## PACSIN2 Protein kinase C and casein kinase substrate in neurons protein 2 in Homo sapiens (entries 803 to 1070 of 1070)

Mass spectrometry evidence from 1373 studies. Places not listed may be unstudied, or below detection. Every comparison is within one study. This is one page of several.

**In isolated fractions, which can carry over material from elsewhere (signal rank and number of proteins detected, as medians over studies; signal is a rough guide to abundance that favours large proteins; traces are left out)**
  iPSC-derived astrocytes, extracellular vesicles [#230 of 3600 (1 study)]
  nasal epithelial cells, mucus [#260 of 4000 (1 study)]
  bronchial epithelial cells, mucus [#260 of 4000 (1 study)]
  HEK293T cells, gel filtration complex fractions [#180 of 1500 (1 study)]
  LAPC-4 cells, extracellular vesicles [#370 of 5600 (1 study)]
  endothelial cell-pericyte junctions, cell-cell junctions [#130 of 630 (1 study)]
  PLB-985 cells, extracellular vesicles [#210 of 1500 (1 study)]
  iPSC-derived astrocytes, extracellular vesicles (Homo sapiens with JC polyomavirus) [#320 of 3600 (1 study)]
  PLB-985 cells, extracellular vesicles (Homo sapiens with Aspergillus fumigatus) [#210 of 1500 (1 study)]
  HL-60 cells, nucleus [#250 of 1900 (1 study)]
  metastatic melanoma tissue, extracellular vesicles [#470 of 6000 (1 study)]
  HUVEC, extracellular vesicles (Homo sapiens with Zika virus) [#160 of 660 (1 study)]
  LS1034 cells, culture medium [#500 of 5700 (1 study)]
  neutrophils, cytosol [#290 of 1500 (1 study)]
  MCF10A cells, extracellular vesicles [#360 of 2100 (1 study)]
  aorta, anion exchange late peak [#270 of 1200 (1 study)]
  HT-29 cells, extracellular vesicles [#380 of 2300 (1 study)]
  Huh7 cells, cytoplasm [#630 of 5700 (1 study)]
  BEAS-2B cells, nucleus [#500 of 3600 (1 study)]
  glioma cells, extracellular vesicles [#260 of 980 (1 study)]
  aorta, anion exchange early peak [#290 of 1200 (1 study)]
  Caco-2 cells, extracellular vesicles [#350 of 1700 (1 study)]
  NCI-H2081 cells, culture medium [#340 of 1400 (1 study)]
  K562 cells, lysosomal insoluble fraction [#540 of 3600 (1 study)]
  Expi293F cells, extracellular vesicles [#480 of 2900 (1 study)]
  HBEC34-KT cells, culture medium [#650 of 5000 (1 study)]
  NCI-H358 cells in decellularized lung scaffold, extracellular matrix extract (Homo sapiens with Rattus norvegicus) [#500 of 3000 (1 study)]
  SW480 cells, extracellular vesicles [#380 of 1600 (2 studies, 330 to 420)]
  appendix, lysosome-enriched fraction [#440 of 2100 (1 study)]
  amniotic fluid, extracellular vesicles [#620 of 4100 (2 studies, 420 to 820)]
  colorectal cancer cell lines, culture medium [#620 of 4100 (1 study)]
  Jurkat cells, extracellular vesicles [#640 of 4100 (2 studies, 540 to 740)]
  MOLM-14 cells, extracellular vesicles [#530 of 2800 (1 study)]
  blood plasma, depleted of abundant proteins [#600 of 3500 (2 studies, 540 to 650)]
  cancer-associated fibroblasts, culture medium [#640 of 4100 (1 study)]
  OVCAR-8 cells, cell surface [#360 of 1300 (1 study)]
  OMM2.5 cells, extracellular vesicles [#400 of 1600 (1 study)]
  cardiac progenitor cells, extracellular vesicles [#370 of 1300 (1 study)]
  platelets, secretome [#440 of 1900 (1 study)]
  HCC4018 cells, culture medium [#410 of 1500 (1 study)]
  pancreatic cancer cell lines, culture medium [#690 of 4100 (1 study)]
  Huh7 cells, culture medium [#410 of 1400 (1 study)]
  lung cancer cell lines, culture medium [#700 of 4100 (1 study)]
  fibroblasts, cytosol (Homo sapiens with Murine respirovirus) [#840 of 5900 (1 study)]
  LNCaP cells, extracellular vesicles [#680 of 3800 (1 study)]
  vascular smooth muscle cells, extracellular vesicles [#700 of 3900 (1 study)]
  fibroblasts, cytosol [#890 of 6100 (1 study)]
  C91/PL cells, virions (Homo sapiens with Human T-lymphotropic virus 1) [#520 of 2100 (1 study)]
  HUVEC, culture medium [#640 of 3100 (1 study)]
  fibroblasts, organelles (Homo sapiens with Murine respirovirus) [#950 of 6700 (1 study)]
  stomach, ultrafiltrate below 10 kDa [#480 of 1700 (1 study)]
  spinal cord, synaptoneurosomes [#870 of 5500 (1 study)]
  bronchoalveolar lavage fluid, depleted of abundant proteins [#480 of 1700 (1 study)]
  fibroblasts, organelles [#960 of 6700 (1 study)]
  brain microvascular endothelial cells, extracellular vesicles [#640 of 2900 (1 study)]
  WI-26 fibroblasts, culture medium [#530 of 2000 (1 study)]
  KM12L4a cells, culture medium [#640 of 2700 (1 study)]
  PANC-1 cells, culture medium [#650 of 2800 (1 study)]
  cerebral cortex, synaptoneurosomes [#920 of 5400 (1 study)]
  COLO 205 cells, extracellular vesicles [#580 of 2100 (1 study)]
  MDA-MB-231 cells, cytosol [#820 of 4200 (1 study)]
  HEK293T cells, microsomes [#1000 of 6400 (1 study)]
  HEK293 cells, mitochondria [#910 of 5200 (2 studies, 710 to 1100)]
  HEK293 cells, soluble fraction [#850 of 4300 (1 study)]
  SW480 cells, culture medium [#940 of 5100 (1 study)]
  ARPE-19 cells, early endosomes [#660 of 2600 (1 study)]
  NCI-H358 tumoroids, extracellular matrix extract [#670 of 2500 (1 study)]
  trophectoderm stem cells, extracellular vesicles [#650 of 2300 (1 study)]
  glioblastoma cells, culture medium [#670 of 2300 (1 study)]
  angular gyrus, sarkosyl-insoluble fraction [#920 of 4000 (1 study)]
  fibroblasts, nucleus (Homo sapiens with Murine respirovirus) [#1200 of 6600 (1 study)]
  fibroblasts, nucleus [#1200 of 6600 (1 study)]
  16HBE14o- cells, microvesicles [#900 of 3800 (1 study)]
  PC-3 cells, extracellular vesicles [#880 of 3600 (1 study)]
  16HBE14o- cells, microvesicles (Homo sapiens with Mycobacteroides abscessus) [#1000 of 4500 (1 study)]
  pancreatic ductal adenocarcinoma cells, secretome [#860 of 3100 (1 study)]
  BLaER1 cells, chromatin [#1100 of 4800 (1 study)]
  BEAS-2B cells, cytoplasm [#980 of 3800 (1 study)]
  naive pluripotent stem cells, chromatin [#1300 of 5600 (1 study)]
  K562 cells, NP-40-soluble fraction [#1300 of 5400 (1 study)]
  rhabdomyosarcoma cells, membranes [#1200 of 4500 (1 study)]
  glioblastoma cells, mitochondria-associated membranes [#1600 of 7500 (1 study)]
  A549 cells, early endosomes (Homo sapiens with Influenza A virus) [#1600 of 7400 (1 study)]
  PC-3 cells, membranes [#1300 of 4600 (1 study)]
  A549 cells, late endosomes (Homo sapiens with Influenza A virus) [#1800 of 7200 (1 study)]
  IMR-90 cells, insoluble fraction [#1800 of 7300 (1 study)]
  HEK293F cells, cytoplasm [#1700 of 5700 (1 study)]
  engineered vascular tissue, soluble extract [#2000 of 8100 (1 study)]

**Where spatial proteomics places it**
  cytoplasm [MRC-5 cells, fibroblasts]
  cytosol [SGBS adipocytes, iNeurons]

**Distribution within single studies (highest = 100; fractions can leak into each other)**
  skin cancer cell lines 100, kidney cancer cell lines 91, prostate cancer cell lines 68, pleura cancer cell lines 64, down to autonomic ganglia cancer cell lines 28
  ABC-1 cells 100, RERF-LC-KJ cells 58, PC-3 cells 17
  HCC70 cells 100, HCC1569 cells 98, SK-BR-3 cells 77, HCC1937 cells 74, down to MCF7 cells 50
  HCC1419 cells 100, HCC1143 cells 77, HCC38 cells 72, BT-20 cells 70, down to MCF7 cells 42
  SUM185PE cells 100, MDA-MB-453 cells 85, MDA-MB-231 cells 69, HCC1937 cells 67, down to HCC1599 cells 51
  Caki-2 cells 100, A-498 cells 48, ACHN cells 44, Caki-1 cells 26, down to ECRF24 cells 15
  MM1 cells 100, PLB-985 cells 76, SET-2 cells 72, RS4;11 cells 69, down to Kasumi-1 cells 30
  SK-MEL-1 cells 100, SH-4 cells 70, SK-MEL-3 cells 55, G-361 cells 50, down to A375 cells 13
  MHH-CALL-4 cells 100, COG-LL-356h cells 94, NALM-16 cells 86, SUP-B15 cells 83, down to RPMI-8402 cells 37
  COR-L24 cells 100, SU.86.86 cells 54, TT cells 29, KYSE-270 cells 28
  lung alveoli 100, fibroblastic foci 51, mature scar 39
  CAL-33 cells 100, HEK293T cells 74, Jurkat cells 71, SK-N-AS cells 40
  stromal vascular fraction 100, white adipose tissue 49, adipocytes 40
  U2OS cells 100, RPE1 cells 93, HCT116 cells 60, HEK293T cells 53
  HuH-6 cells 100, Hep3B cells 69, HepG2 cells 66, SNU-387 cells 64, down to HLF cells 29
  LPS141 cells 100, A431 cells 86, NCI-H1975 cells 71, K562 cells 63, down to MCF7 cells 40
  HPAC cells 100, SW1990 cells 41, AsPC-1 cells 37, Panc 10.05 cells 35, down to MIA PaCa-2 cells 22
  Huh-6 cells 100, Hep3B cells 69, HepG2 cells 66, SNU-387 cells 63, down to HLF cells 29
  NCI-H1975 cells culture medium 100, NCI-H1437 cells culture medium 85, NCI-H23 cells culture medium 44
  JHOC-5 cells 100, CaOV3 cells 59, IGROV1 cells 52, SK-OV-3 cells 51, down to NIH:OVCAR-3 cells 24
  MDA-MB-231 cells 100, BT-549 cells 41, MCF10A cells 39
  fractions of HEK293T cells: whole 100, microsomes 58, REEP5-positive ER membrane vesicles 40
  fractions of aorta: anion exchange early peak 100, anion exchange late peak 70, whole extract 7
  fractions of aorta: anion exchange late peak 100, whole extract 27, heparin cation exchange peak 20

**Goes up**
  gemcitabine (20 nM, 24 h) vs untreated, in human A375 melanoma cells: 1.5× (n=3)
  dexamethasone (1 µM, 48 h) vs untreated, in human A549 lung adenocarcinoma cells: 1.5× (n=4)
  24 h after induction vs uninduced, both DMSO vehicle, in chromatin fraction of human BLaER1 cells: 1.7× (n=3)
  activated platelet-rich plasma vs platelet-poor plasma, in blood plasma fractions of elderly patients after depletion of abundant proteins: 3.7× (n=32)
  SARS-CoV-2 infection (24 h) vs mock, in human Calu-3 cells: 2.1× (n=3)
  hESC-macrophage engraftment vs no macrophages, day 3, in engineered cardiac microtissues from human embryonic stem cell-derived cardiomyocytes and fibroblasts: 1.5× (n=7)
  active eosinophilic esophagitis vs controls without active disease, in esophageal biopsies from people: 1.5× (n=15)
  Barrett's esophagus vs normal esophagus, in esophageal biopsies from humans: 2.5× (n=5)
  5 µM FRB44 vs untreated, in patient-derived GNS166 glioma stem cells cultured as adherent neural stem cell cultures: 1.6× (n=4)
  5 µM FRB56 vs untreated, in patient-derived GNS166 glioma stem cells cultured as adherent neural stem cell cultures: 1.6× (n=4)
  YRDC knockdown vs control knockdown, both in high threonine medium, in human GSC456 glioblastoma stem cells: 1.3× (n=4)
  hydrocortisone (2.75 µM, 48 h) vs vehicle, in human H1944 lung adenocarcinoma cells grown after hormone deprivation: 2.1× (n=3)
  hypoxia (1% O2, 1 week) vs normoxia (21% O2), in human HEK293 wild-type cells: 1.5× (n=3)
  TSPAN3 overexpression vs CD63 overexpression, in extracellular vesicles from human HEK-293T cells: 2.1× (n=3)
  induced hepatocytes vs iPSCs, both control, in induced hepatocytes differentiated from human iPSCs in culture vs human induced pluripotent stem cells: 2.6× (n=5)
  day 17 of differentiation vs day 0, in human induced pluripotent stem cells differentiated into keratinocytes in culture: 2× (n=5)
  day 28 of neuronal differentiation vs undifferentiated iPSCs, in human KOLF2.1J iPSCs differentiated into neurons in culture: 1.8× (n=5)
  day 4 of differentiation vs day 0 iPSCs, in human Ff-I01 iPSCs differentiated into hepatocyte-like cells in 2D culture: 1.5× (n=2)
  day 13 of differentiation vs day 0 iPSCs, in human Ff-I01 iPSCs differentiated into hepatocyte-like cells in 2D culture: 1.4× (n=3)
  day 21 of differentiation vs day 0 iPSCs, in human Ff-I01 iPSCs differentiated into hepatocyte-like cells in 2D culture: 2.1× (n=3)
  PMA vs untreated, in SNORD91A-inactivated cells, in human K562 cells with SNORD91A gene inactivated: 1.6× (n=4)
  severe alcohol-related hepatitis vs healthy liver, in RIPA-soluble protein fraction of human liver tissue: 1.9× (n=11)
  LNCaP prostate cancer cells vs benign RWPE-1 cells, both in MEM, in human LNCaP prostate cancer cells vs human RWPE-1 benign prostate epithelial cells: 2.2× (n=3)
  10 nM R1881 vs ethanol vehicle, in human LNCaP cells grown in charcoal-stripped serum medium: 2.2× (n=3)
  fibrotic uninvolved airways vs non-fibrotic control airways, in airway cells laser-microdissected from human lung tissue sections: 1.9× (n=6)
  fibrotic honeycomb airways vs non-fibrotic control airways, in airway cells laser-microdissected from human lung tissue sections: 2.1× (n=6)
  M1 macrophages vs monocytes, in monocyte-derived myeloid cells from healthy human blood donors vs monocytes from healthy human blood donors: 1.8× (n=3)
  M2 macrophages vs monocytes, in monocyte-derived myeloid cells from healthy human blood donors vs monocytes from healthy human blood donors: 1.7× (n=3)
  long-term estrogen-deprived (LTED) vs parental, both serum-starved and unstimulated, in human MCF7 breast cancer cells: 1.7× (n=3)
  tamoxifen-resistant (TAMR) vs parental, both serum-starved and unstimulated, in human MCF7 breast cancer cells: 1.5× (n=3)
  palbociclib (7 days) vs DMSO, in serum-free culture medium of human MDA-MB-231 breast cancer cells: 1.4× (n=3)
  MDA-MB-231 triple-negative breast cancer cells vs non-tumorigenic MCF-10A cells, in human MDA-MB-231 breast cancer cells vs human MCF-10A breast epithelial cells: 2.6× (n=9)
  100 nM crenolanib vs DMSO control, in extracellular vesicles secreted by human MOLM-14 acute myeloid leukemia cells: 1.3× (n=3)
  10 nM crenolanib plus 50 nM HPI-1 vs DMSO control, in extracellular vesicles secreted by human MOLM-14 acute myeloid leukemia cells: 1.3× (n=3)
  radioresistant OE33R vs parental radiosensitive OE33P, in human OE33 oesophageal adenocarcinoma cells: 1.7× (n=4)
  day 59 duct-like organoids vs day 13 pancreatic progenitors, in pancreatic cells differentiated in vitro from human embryonic stem cell line HUES8: 1.8× (n=3)
  STAU1 knockdown vs control, in human RD embryonal rhabdomyosarcoma cells: 1.6× (n=3)
  SW620 vs SW480 cells, in human SW620 colorectal adenocarcinoma cells vs human SW480 colorectal adenocarcinoma cells: 1.3× (n=3)
  PMA (24 h) vs untreated, in human wild-type THP-1 cells: 2.3× (n=4)
  PMA (24 h) vs untreated, in CAPN2 knockout cells, in human CAPN2-knockout THP-1 cells: 2.6× (n=4)
  PMA-differentiated M0 macrophages vs undifferentiated THP-1 monocytes, in PMA-differentiated human THP-1 macrophages vs human THP-1 cells: 2.8× (n=3)
  prostratin vs untreated, in human U1 promonocytic cells latently infected with HIV-1: 1.5× (n=3)
  DON plus prostratin vs untreated, in human U1 promonocytic cells latently infected with HIV-1: 1.4× (n=3)
  U266 EVs vs MM.1s EVs, in extracellular vesicles from human U266 multiple myeloma cells vs extracellular vesicles from human MM.1s multiple myeloma cells: 3.6× (n=3)

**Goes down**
  osteogenic induction for 14 days vs growth medium (day 0), mock control cells, in human ASC/TERT1 adipose-derived mesenchymal stem cells carrying an empty vector: 1.6× (n=3)
  osteogenic induction for 14 days vs growth medium (day 0), control shRNA cells, in human ASC/TERT1 adipose-derived mesenchymal stem cells carrying a control shRNA vector: 1.7× (n=3)
  adipogenic differentiation (14 days) vs undifferentiated, in human bone marrow-derived mesenchymal stromal cells expanded in culture: 2.2× (n=5)
  colon tumour vs non-tumour mucosa, in extracellular vesicles isolated from the interstitium of human colon tissue: 2× (n=10)
  primary colorectal cancer tumour vs normal colon tissue, in formalin-fixed paraffin-embedded tissue from colorectal cancer patients: 1.8× (n=16)
  colorectal cancer tumor vs adjacent normal tissue, in colon tissue from colorectal cancer patients: 1.5× (n=45)
  inflamed Crohn's disease vs non-IBD control, in colon mucosa from surgical resections of humans: 1.9× (n=8)
  colorectal adenocarcinoma vs matched benign colonic mucosa, in colorectal adenocarcinoma tissue of colorectal cancer patients vs colonic mucosa of colorectal cancer patients: 1.9× (n=15)
  14 days of differentiation (PBS) vs undifferentiated, in human neural stem cells differentiated in culture for 14 days vs human neural stem cells in culture: 1.8× (n=3)
  120 days of differentiation vs undifferentiated stem cells, in human neocortex-derived neuroepithelial stem cell cultures: 1.7× (n=2)
  STIL vs FOXJ1-negative epithelium, in laser-microdissected epithelial cells from human fallopian tube lesions and high-grade serous carcinoma: 1.5× (n=8)
  invasive carcinoma vs FOXJ1-negative epithelium, in laser-microdissected epithelial cells from human fallopian tube lesions and high-grade serous carcinoma: 1.8× (n=6)
  HNF4A DNA-binding domain deletion vs wild type, at day 9, in hepatic progenitor cells (day 9 of differentiation) derived from human embryonic stem cells: 2.3× (n=4)
  PHLDA1 silencing vs control shRNA, in human IMR-32 neuroblastoma cells stably transduced with shRNA lentivirus: 1.5× (n=5)
  Ngn2-induced neurons (18 days) vs hiPSCs, in human hiPSC-derived Ngn2-induced neurons vs human hiPSCs: 1.6× (n=2)
  day 1 vs day 0 of neuronal differentiation, in H9 human embryonic stem cells differentiating into induced neurons by NGN2 induction: 1.3× (n=2)
  day 2 vs day 0 of neuronal differentiation, in H9 human embryonic stem cells differentiating into induced neurons by NGN2 induction: 1.4× (n=2)
  day 4 vs day 0 of neuronal differentiation, in H9 human embryonic stem cells differentiating into induced neurons by NGN2 induction: 1.5× (n=2)
  day 6 vs day 0 of neuronal differentiation, in H9 human embryonic stem cells differentiating into induced neurons by NGN2 induction: 1.5× (n=2); this study has 3 more such comparisons
  aneurysm tissue without thrombus vs control aorta, in infrarenal abdominal aorta tissue from human adults: 1.7× (n=5)
  JC polyomavirus infection (day 14) vs mock infection, in small extracellular vesicles from the supernatant of human iPSC-derived astrocytes: 1.6× (n=4)
  JC polyomavirus infection (day 21) vs mock infection, in small extracellular vesicles from the supernatant of human iPSC-derived astrocytes: 1.6× (n=4)
  JC polyomavirus infection (day 28) vs mock infection, in small extracellular vesicles from the supernatant of human iPSC-derived astrocytes: 1.6× (n=4)
  TNFα and IL-1β stimulation (14 days) vs unstimulated, in small extracellular vesicles from the supernatant of human iPSC-derived astrocytes: 1.9× (n=5)
  passage 0 vs day 17 of differentiation, in human induced pluripotent stem cells differentiated into keratinocytes in culture: 2.1× (n=5)
  day 3 of neuronal differentiation vs undifferentiated iPSCs, in human KOLF2.1J iPSCs differentiated into neurons in culture: 1.6× (n=5)
  day 7 of neuronal differentiation vs undifferentiated iPSCs, in human KOLF2.1J iPSCs differentiated into neurons in culture: 1.6× (n=5)
  day 5 vs day 0 of doxycycline-induced NGN3 differentiation, in human NGN3-inducible iPSC-derived neurons (NGN3m line) differentiated in culture: 1.9× (n=3)
  day 7 of differentiation vs day 0 iPSCs, in human Ff-I01 iPSCs differentiated into hepatocyte-like cells in 2D culture: 1.5× (n=3)
  day 9 of differentiation vs day 0 iPSCs, in human Ff-I01 iPSCs differentiated into hepatocyte-like cells in 2D culture: 1.3× (n=3)
  chronic BRAF-inhibitor resistant vs parental, both DMSO-treated, in human K029A melanoma cells: 3.5× (n=3)
  100 nM CG-428 (2 h) vs DMSO, in human KM-12 colorectal cancer cells: 1.7× (n=3)
  differentiation day 3 (72 h) vs proliferating myoblasts (day -1), in immortalized human KM155C25 skeletal muscle satellite cells: 1.4× (n=3)
  differentiation day 4 (96 h) vs proliferating myoblasts (day -1), in immortalized human KM155C25 skeletal muscle satellite cells: 1.5× (n=3)
  hepatocellular carcinoma vs intrahepatic cholangiocarcinoma on normal liver, in fresh-frozen tumour tissue from patients with liver or bile duct cancers: 3× (n=6)
  lymphocyte-rich hepatocellular carcinoma vs adjacent normal tissue, in formalin-fixed paraffin-embedded liver tissue from patients with hepatocellular carcinoma: 2.3× (n=13)
  lung tumor vs normal tumor-adjacent tissue, in lung tissue of non-small cell lung cancer patients: 1.6× (n=25)
  squamous cell carcinoma vs adenocarcinoma, in primary non-small cell lung tumours from patients: 1.7× (n=24)
  formalin-fixed paraffin-embedded vs fresh frozen preservation, in WHO grade I meningioma tumour tissue from patients: 1.7× (n=8)
  day 10 vs day 1 of differentiation, without IGF1, in primary human myotubes differentiated in culture from skeletal muscle myoblasts in serum-free medium: 1.6× (n=4)
  acinar cell carcinoma vs normal, in formalin-fixed paraffin-embedded pancreas tissue from people: 1.7× (n=9)
  pancreatoblastoma vs normal, in formalin-fixed paraffin-embedded pancreas tissue from people: 2.8× (n=9)
  pancreatic ductal adenocarcinoma vs normal, in formalin-fixed paraffin-embedded pancreas tissue from people: 1.8× (n=9)
  day 3 vs day 0 of neuronal induction, 2D culture, in human ReNcell neural stem cells differentiated into neurons: 1.4× (n=2)
  day 8 vs day 0 of neuronal induction, 2D culture, in human ReNcell neural stem cells differentiated into neurons: 1.5× (n=2)
  day 8 vs day 0 of neuronal induction, 3D culture, in human ReNcell neural stem cells differentiated into neurons: 1.4× (n=2)
  day 18 vs day 0 of neuronal induction, 3D culture, in human ReNcell neural stem cells differentiated into neurons: 1.9× (n=2)
  2 days after wounding vs 1 day after wounding, in full-thickness skin biopsies from leg wounds of healthy older adults: 1.3× (n=14)
  7 days after wounding vs 1 day after wounding, in full-thickness skin biopsies from leg wounds of healthy older adults: 1.7× (n=14)
  FB23-2 (8 µM, 24 h) vs DMSO, in patient-derived SU-DIPGXIII diffuse midline glioma cells: 1.6× (n=3)
  H2O2 (60 min) vs untreated, in chromatin fraction of human U2OS cells: 1.5× (n=4)
  TA shRNA knockdown vs no knockdown, both with doxycycline for 9 days, in human WaGa Merkel cell carcinoma cells: 1.6× (n=3)

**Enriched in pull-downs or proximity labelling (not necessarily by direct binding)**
  CAR-BirA BioID vs control construct, in streptavidin pull-downs from human 16HBE bronchial epithelial cells: quantified only in CAR-BirA (n=4)
  wild-type KRAS PhastID pull-down vs no-bait control, in PhastID proximity-labeling streptavidin pull-downs from human A549 cells: 8.6× (n=3)
  KRAS G12D PhastID pull-down vs no-bait control, in PhastID proximity-labeling streptavidin pull-downs from human A549 cells: 4.8× (n=3)
  KRAS G12V PhastID pull-down vs no-bait control, in PhastID proximity-labeling streptavidin pull-downs from human A549 cells: 3.1× (n=3)
  CD9-TurboID vs cytosolic TurboID, 30 min biotin, in streptavidin pull-downs of biotinylated proteins from CD9-knockout human A549 lung epithelial cells: quantified only in CD9 uninfected 30 min (n=3)
  CD9-TurboID vs cytosolic TurboID, 60 min biotin, in streptavidin pull-downs of biotinylated proteins from CD9-knockout human A549 lung epithelial cells: quantified only in CD9 uninfected 60 min (n=3)
  CD9-TurboID vs cytosolic TurboID, 240 min biotin, in streptavidin pull-downs of biotinylated proteins from CD9-knockout human A549 lung epithelial cells: quantified only in CD9 uninfected 240 min (n=3)
  6psHA pull-down vs biotin alone, in pull-downs with NeutrAvidin beads from lysates of human bone marrow stromal cells: 3.1× (n=5)
  nanoparticle set A enrichment vs no nanoparticles, in human cerebrospinal fluid peptides in the flow-through of mixed-mode anion exchange glycopeptide enrichment: quantified only in Nanoparticle A (n=2)
  PLK1-3HA pull-down vs control pull-down, in anti-HA pull-downs from human cultured cells arrested in mitosis with nocodazole and treated with BI-2536: 5.9× (n=6)
  Kir2.1 wild-type BioID vs transmembrane control BioID, in BirA*-FLAG bait BioID streptavidin pull-downs from human Flp-In T-REx 293 cells: 4.3× (n=3)
  APEX2-CFTR WT pull-down vs non-transfected cells, in streptavidin pull-downs of biotinylated proteins from human HEK293 cells: quantified only in APEX2-CFTR WT (n=3)
  TurboID-CFTR WT pull-down vs non-transfected cells, in streptavidin pull-downs of biotinylated proteins from human HEK293 cells: quantified only in TurboID-CFTR WT (n=4)
  APEX2-SEC13 vs APEX2 alone, in TECPR2 mutant cells, in human 293T cells expressing APEX2 alone or APEX2-tagged ER exit site components: quantified only in MUT SEC13 (n=4)
  APEX2-HspB2 with equimolar HspB3 vs APEX2-NLS control, in streptavidin pull-downs of biotinylated proteins from human HEK293T cells: 2.7× (n=2)
  BirA*-KRasG12V pull-down vs BirA* alone, cells on plastic dishes, in streptavidin pull-downs from a human pancreatic cell line (KP4, Suit-2 or h6c7) expressing BirA* constructs: 2.6× (n=3)

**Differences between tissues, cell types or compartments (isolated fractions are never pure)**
  primary adipocytes vs stromal vascular fraction, in Homo sapiens: 2.5× lower (n=7)
  anion exchange late peak vs protein extract, in guanidine-HCl extracts of thoracic aortic aneurysm tissue from patients: 3.8× higher (n=4)
  anion exchange early peak vs protein extract, in guanidine-HCl extracts of thoracic aortic aneurysm tissue from patients: 13× higher (n=3)
  P1 subpopulation vs unfractionated bulk sEVs, in Homo sapiens cardiac progenitor cells extracellular vesicles: 2.8× higher (n=4)
  P1 vs P2 subpopulation, in small extracellular vesicles from human cardiac progenitor cell cultures, SEC-separated: 2.5× higher (n=4)
  nucleus vs cytosol, resting cells, in Homo sapiens CD4+ T cells: 4.2× lower (n=3)
  membrane/organelle fraction vs cytosol, resting cells, in Homo sapiens CD4+ T cells: 2.5× lower (n=3)
  cultured fibroblasts vs cultured keratinocytes, in Homo sapiens: 1.7× higher (n=5)
  fibroblastic focus vs adjacent alveoli, in Homo sapiens: 1.9× lower (n=6)
  fibroblastic foci vs IPF alveoli, in laser-capture microdissected formalin-fixed lung tissue from humans: 1.9× higher (n=12)
  nuclear fraction vs cytoplasmic fraction, in Homo sapiens HEK293F cells: 2.5× lower (n=4)
  microsomes vs cell lysate, in human HEK293T cells expressing cleavable epitope-tagged REEP5: 1.7× lower (n=3)
  microsomes vs cell lysate, in human HEK293T cells expressing cleavable epitope-tagged SEC61b: 1.8× lower (n=3)
  hepatic stellate cells vs hepatocytes, in Homo sapiens: 2× higher (n=3)
  HepG2 cells vs PH5CH hepatocytes, in Homo sapiens: 1.6× higher (n=3)
  Huh-7 Lunet hepatoma cells vs HEK293 cells, in Homo sapiens: 1.5× higher (n=4)
  HUVECs vs iPSCs, in Homo sapiens: 1.8× higher (n=3)
  neurites vs somata, wild-type ZNF804A, in Homo sapiens iPSC-derived cortical neurons: 2.2× higher (n=5)
  30,000 g pellet vs 10,000 g pellet, in extracellular vesicles from conditioned medium of human Jurkat cells: 1.5× higher (n=3)
  100,000 g pellet vs 10,000 g pellet, in extracellular vesicles from conditioned medium of human Jurkat cells: 2.5× higher (n=3)
  KURAMOCHI vs OVSAHO cells, in Homo sapiens: 1.6× higher (n=6)
  KURAMOCHI vs NIHOVCAR3 cells, in Homo sapiens: 1.6× higher (n=6)
  KURAMOCHI vs CAOV3 cells, in Homo sapiens: 1.5× lower (n=6)
  CD44-negative GLAST-negative oligodendrocyte-like cells vs CD44-positive GLAST-positive astrocyte-like cells, in sorted cells of the IDH1-mutant astrocytoma-derived line LGG275 after growth factor withdrawal: 1.6× lower (n=3)
  low-density vs normal-density neutrophils, both from G-CSF-treated donors, in Homo sapiens: 2.1× lower (n=6)
  low-density vs normal-density neutrophils, both after surgery, in Homo sapiens: 2.4× lower (n=4)
  monocytes vs CD8+ T cells, in Homo sapiens: 2.1× higher (n=4)
  hSYN1::dTomato+ neurons vs SOX2::EGFP+ progenitors at day 90, in Homo sapiens: 1.3× lower (n=3)
  islets vs exocrine tissue, non-pregnant, in Homo sapiens: 2.4× lower (n=6)
  stroma vs tumor epithelium, in Homo sapiens: 2× lower (n=15)
  RKO cells vs iPSCs, in Homo sapiens: 1.6× lower (n=3)
  small extracellular vesicles vs cell lysate, in human SW620 colorectal cancer cells: 30× higher (n=3)
  large extracellular vesicles vs cell lysate, in human SW620 colorectal cancer cells: 22× higher (n=3)
  small membrane-bound remnants vs cell lysate, in human SW620 colorectal cancer cells: 4.4× higher (n=3)
  extruded nanovesicles vs whole cell lysate, in Homo sapiens trophectoderm stem cells: 5.6× lower (n=5)
  extracellular vesicles vs whole cell lysate, in Homo sapiens trophectoderm stem cells: 1.8× higher (n=6)
  whole adipose tissue vs stromal vascular fraction, in Homo sapiens: 2× lower (n=7)

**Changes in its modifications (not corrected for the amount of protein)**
  S313 phosphorylation (Q9UNF0): 10% serum (10 min) vs untreated, in human ML-1 cells: 5.6× higher (n=4)
  S336 phosphorylation (Q9UNF0): 10% serum (10 min) vs untreated, in human HepG2 cells: 44× lower (n=4)
  S387 phosphorylation (Q9UNF0): vvDD-IL2 vaccinia virus infection vs mock, in human PANC-1 pancreatic carcinoma cells: 3.5× higher (n=4)
  S399 and/or S403 phosphorylation (Q9UNF0): 2 µM rosiglitazone vs solvent control, in differentiated human SGBS adipocytes at day 12: 1.9× higher (n=4)
  Y388 phosphorylation (Q9UNF0): imatinib-resistant ImR vs parental K562, both drug-free, in human K562 chronic myeloid leukemia cells and their imatinib-resistant derivative ImR: 1.9× lower (n=4)